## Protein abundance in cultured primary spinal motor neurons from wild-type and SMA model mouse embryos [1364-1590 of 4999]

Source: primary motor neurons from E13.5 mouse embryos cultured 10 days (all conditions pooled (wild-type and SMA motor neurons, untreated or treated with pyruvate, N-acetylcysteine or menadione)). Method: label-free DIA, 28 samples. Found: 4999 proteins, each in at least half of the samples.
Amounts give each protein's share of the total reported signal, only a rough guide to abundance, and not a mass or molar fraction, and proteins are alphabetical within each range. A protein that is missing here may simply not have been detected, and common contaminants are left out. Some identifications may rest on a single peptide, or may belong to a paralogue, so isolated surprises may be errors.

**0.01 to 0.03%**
gene	description
Abce1	ATP-binding cassette sub-family E member 1
Abi2	Abl interactor 2
Acot13	Acyl-coenzyme A thioesterase 13
Acot9	Acyl-coenzyme A thioesterase 9, mitochondrial
Acox1	Peroxisomal acyl-coenzyme A oxidase 1
Acsbg1	Long-chain-fatty-acid--CoA ligase ACSBG1
Actr10	Actin-related protein 10
Adgrl1	Adhesion G protein-coupled receptor L1
Adprh	ADP-ribosylhydrolase ARH1
Akr7a2	Aflatoxin B1 aldehyde reductase member 2
Aldh6a1	Methylmalonate-semialdehyde/malonate-semialdehyde dehydrogenase [acylating], mitochondrial
App	Amyloid-beta precursor protein
Arxes1/Arxes2	Adipocyte-related X-chromosome expressed sequence 1
Baiap2	BAR/IMD domain-containing adapter protein 2
Bcap31	B-cell receptor-associated protein 31
Bckdhb	2-oxoisovalerate dehydrogenase subunit beta, mitochondrial
Braf	Serine/threonine-protein kinase B-raf
Brox	BRO1 domain-containing protein BROX
Bub3	Mitotic checkpoint protein BUB3
Cab39	Calcium-binding protein 39
Cad	Multifunctional protein CAD
Camkv	CaM kinase-like vesicle-associated protein
Carhsp1	Calcium-regulated heat stable protein 1
Cask	Peripheral plasma membrane protein CASK
Cbx3	Chromobox protein homolog 3
Ccar2	Cell cycle and apoptosis regulator protein 2
Ccdc88a	Girdin
Celf1	CUGBP Elav-like family member 1
Chchd2	Coiled-coil-helix-coiled-coil-helix domain-containing protein 2
Chl1	Neural cell adhesion molecule L1-like protein
Chmp5	Charged multivesicular body protein 5
Clasp1	CLIP-associating protein 1
Clip2	CAP-Gly domain-containing linker protein 2
Clns1a	Methylosome subunit pICln
Clpp	ATP-dependent Clp protease proteolytic subunit, mitochondrial
Cnpy2	Protein canopy homolog 2
Copg2	Coatomer subunit gamma-2
Cops5	COP9 signalosome complex subunit 5
Cplx2	Complexin-2
Cpsf6	Cleavage and polyadenylation specificity factor subunit 6
Crkl	Crk-like protein
Crym	Ketimine reductase mu-crystallin
Csrp1	Cysteine and glycine-rich protein 1
Ctbp2	C-terminal-binding protein 2
Cyb5b	Cytochrome b5 type B
Cyp51a1	Lanosterol 14-alpha demethylase
Dclk2	Serine/threonine-protein kinase DCLK2
Dcun1d1	DCN1-like protein 1
Dip2b	Disco-interacting protein 2 homolog B
Dnajb11	DnaJ homolog subfamily B member 11
Dynlt1	Dynein light chain Tctex-type 1
Eif1b	Eukaryotic translation initiation factor 1b
Eif3h	Eukaryotic translation initiation factor 3 subunit H
Eif4e	Eukaryotic translation initiation factor 4E
Elp1	Elongator complex protein 1
Epm2aip1	EPM2A-interacting protein 1
Farp1	FERM, ARHGEF and pleckstrin domain-containing protein 1
Fgd5	FYVE, RhoGEF and PH domain-containing protein 5
Fsd1	Fibronectin type III and SPRY domain-containing protein 1
Fxyd6	FXYD domain-containing ion transport regulator 6
G3bp1	Ras GTPase-activating protein-binding protein 1
Glrx2	Glutaredoxin-2, mitochondrial
Glul	Glutamine synthetase
Gnai1	Guanine nucleotide-binding protein G(i) subunit alpha-1
Grn	Progranulin
Hibadh	3-hydroxyisobutyrate dehydrogenase, mitochondrial
Hpcal1	Hippocalcin-like protein 1
Ikbkb	Inhibitor of nuclear factor kappa-B kinase subunit beta
Impdh2	Inosine-5'-monophosphate dehydrogenase 2
Iqgap2	Ras GTPase-activating-like protein IQGAP2
Isoc1	Isochorismatase domain-containing protein 1
Itga3	Integrin alpha-3
Jakmip1	Janus kinase and microtubule-interacting protein 1
Larp7	La-related protein 7
Lsm2	U6 snRNA-associated Sm-like protein LSm2
Lypla1	Acyl-protein thioesterase 1
Lypla2	Acyl-protein thioesterase 2
Macroh2a2	Core histone macro-H2A.2
Manf	Mesencephalic astrocyte-derived neurotrophic factor
Map2k4	Dual specificity mitogen-activated protein kinase kinase 4
Mcu	Calcium uniporter protein, mitochondrial
Mecp2	Methyl-CpG-binding protein 2
Mrpl18	Large ribosomal subunit protein uL18m
Mtco1	Cytochrome c oxidase subunit 1
Mtdh	Protein LYRIC
Mvd	Diphosphomevalonate decarboxylase
Nae1	NEDD8-activating enzyme E1 regulatory subunit
Nbea	Neurobeachin
Ndufb8	NADH dehydrogenase [ubiquinone] 1 beta subcomplex subunit 8, mitochondrial
Nenf	Neudesin
Nploc4	Nuclear protein localization protein 4 homolog
Pc	Pyruvate carboxylase, mitochondrial
Pcca	Propionyl-CoA carboxylase alpha chain, mitochondrial
Pcyox1l	Prenylcysteine oxidase 1-like
Plaa	Phospholipase A-2-activating protein
Pnoc	Prepronociceptin
Ppm1a	Protein phosphatase 1A
Ppp3cb	Serine/threonine-protein phosphatase 2B catalytic subunit beta isoform
Prkacb	cAMP-dependent protein kinase catalytic subunit beta
Prkar1a	cAMP-dependent protein kinase type I-alpha regulatory subunit
Prkcb	Protein kinase C beta type
Prpsap2	Phosphoribosyl pyrophosphate synthase-associated protein 2
Psd3	PH and SEC7 domain-containing protein 3
Pspc1	Paraspeckle component 1
Puf60	Poly(U)-binding-splicing factor PUF60
Rab35	Ras-related protein Rab-35
Ranbp3	Ran-binding protein 3
Rap1b	Ras-related protein Rap-1b
Rap2a	Ras-related protein Rap-2a
Rbbp4	Histone-binding protein RBBP4
Rida	2-iminobutanoate/2-iminopropanoate deaminase
Rpl29	Large ribosomal subunit protein eL29
Safb2	Scaffold attachment factor B2
Sdcbp	Syntenin-1
Sec62	Translocation protein SEC62
Serpine2	Glia-derived nexin
Shtn1	Shootin-1
Sipa1l2	Signal-induced proliferation-associated 1-like protein 2
Smarcc2	SWI/SNF complex subunit SMARCC2
Smu1	WD40 repeat-containing protein SMU1
Snrnp200	U5 small nuclear ribonucleoprotein 200 kDa helicase
Snrpa	U1 small nuclear ribonucleoprotein A
Snrpa1	U2 small nuclear ribonucleoprotein A'
Snx2	Sorting nexin-2
Snx4	Sorting nexin-4
Srsf5	Serine/arginine-rich splicing factor 5
Stt3b	Dolichyl-diphosphooligosaccharide--protein glycosyltransferase subunit STT3B
Syt2	Synaptotagmin-2
Syt5	Synaptotagmin-5
Taok1	Serine/threonine-protein kinase TAO1
Tars1	Threonine--tRNA ligase 1, cytoplasmic
Tln1	Talin-1
Tln2	Talin-2
Tmem43	Transmembrane protein 43
Tnpo1	Transportin-1
Tollip	Toll-interacting protein
Tomm40	Mitochondrial import receptor subunit TOM40 homolog
Tpd52l2	Tumor protein D54
Tpp1	Tripeptidyl-peptidase 1
Tpr	Nucleoprotein TPR
Trap1	Heat shock protein 75 kDa, mitochondrial
Trappc3	Trafficking protein particle complex subunit 3
Trim3	Tripartite motif-containing protein 3
Trmt112	Multifunctional methyltransferase subunit TRM112-like protein
Twf2	Twinfilin-2
U2af1	Splicing factor U2AF 35 kDa subunit
Uba5	Ubiquitin-like modifier-activating enzyme 5
Ube2o	(E3-independent) E2 ubiquitin-conjugating enzyme UBE2O
Usp15	Ubiquitin carboxyl-terminal hydrolase 15
Vps26a	Vacuolar protein sorting-associated protein 26A
Wdr7	WD repeat-containing protein 7
Wdr77	Methylosome protein WDR77
Zyx	Zyxin

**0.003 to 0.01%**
gene name	protein
Aak1	AP2-associated protein kinase 1
Aarsd1	Alanyl-tRNA editing protein Aarsd1
Actr1b	Beta-centractin
Acyp2	Acylphosphatase-2
Afg3l2	Mitochondrial inner membrane m-AAA protease component AFG3L2
Arf2	ADP-ribosylation factor 2
Atp9a	Probable phospholipid-transporting ATPase IIA
Cacna2d3	Voltage-dependent calcium channel subunit alpha-2/delta-3
Cd109	CD109 antigen
Chchd4	Mitochondrial intermembrane space import and assembly protein 40
Clic4	Chloride intracellular channel protein 4
Cope	Coatomer subunit epsilon
Cul5	Cullin-5
Cyb5a	Cytochrome b5
Dazap1	DAZ-associated protein 1
Dcaf7	DDB1- and CUL4-associated factor 7
Ddx19a	ATP-dependent RNA helicase DDX19A
Dmtn	Dematin
Dnpep	Aspartyl aminopeptidase
Ermp1	Endoplasmic reticulum metallopeptidase 1
Fbl	rRNA 2'-O-methyltransferase fibrillarin
Fxr2	RNA-binding protein FXR2
Fyn	Tyrosine-protein kinase Fyn
Gmpr	GMP reductase 1
Hebp1	Heme-binding protein 1
Hexa	Beta-hexosaminidase subunit alpha
Ift25	Intraflagellar transport protein 25 homolog
Ist1	IST1 homolog
Jpt1	Jupiter microtubule associated homolog 1
Khdrbs2	KH domain-containing, RNA-binding, signal transduction-associated protein 2
Kpna3	Importin subunit alpha-4
Lap3	Cytosol aminopeptidase
Lsm6	U6 snRNA-associated Sm-like protein LSm6
Lsm7	U6 snRNA-associated Sm-like protein LSm7
Mff	Mitochondrial fission factor
Mtx2	Metaxin-2
Nceh1	Neutral cholesterol ester hydrolase 1
Nipsnap2	Protein NipSnap homolog 2
Pcna	Proliferating cell nuclear antigen
Pfdn5	Prefoldin subunit 5
Plpbp	Pyridoxal phosphate homeostasis protein
Plxnb2	Plexin-B2
Ppm1g	Protein phosphatase 1G
Ppp1r9b	Neurabin-2
Ppt1	Palmitoyl-protein thioesterase 1
Prdx4	Peroxiredoxin-4
Prrc2c	Protein PRRC2C
Ptpn11	Tyrosine-protein phosphatase non-receptor type 11
Ptprk	Receptor-type tyrosine-protein phosphatase kappa
Rbm8a	RNA-binding protein 8A
Reep1	Receptor expression-enhancing protein 1
Rhot1	Mitochondrial Rho GTPase 1
Rraga	Ras-related GTP-binding protein A
Safb	Scaffold attachment factor B1
Sarm1	NAD(+) hydrolase SARM1
Scamp3	Secretory carrier-associated membrane protein 3
Sh3glb2	Endophilin-B2
Slc1a3	Excitatory amino acid transporter 1
Slc25a22	Mitochondrial glutamate carrier 1
Slc4a4	Electrogenic sodium bicarbonate cotransporter 1
Spr	Sepiapterin reductase
Srgap3	SLIT-ROBO Rho GTPase-activating protein 3
Stat3	Signal transducer and activator of transcription 3
Stom	Stomatin
Stub1	E3 ubiquitin-protein ligase CHIP
Timm8a1	Mitochondrial import inner membrane translocase subunit Tim8 A
Tmco1	Calcium load-activated calcium channel
Tmed4	Transmembrane emp24 domain-containing protein 4
Tpd52	Tumor protein D52
Trp53i11	Tumor protein p53-inducible protein 11
Tsnax	Translin-associated protein X
Ubap2l	Ubiquitin-associated protein 2-like
Usp10	Ubiquitin carboxyl-terminal hydrolase 10
Wdr47	WD repeat-containing protein 47